Clostridioides difficile Aminotransferase (aspB)

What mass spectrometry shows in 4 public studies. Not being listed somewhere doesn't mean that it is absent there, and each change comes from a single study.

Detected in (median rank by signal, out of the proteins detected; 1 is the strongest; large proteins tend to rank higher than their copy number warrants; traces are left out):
cultured cells (Clostridioides difficile with Agathobacter rectalis)  rank 32 of 1700 (1 study)
spores  rank 36 of 1100 (1 study)
cultured cells  rank 91 of 1600 (3 studies, 28 to 130)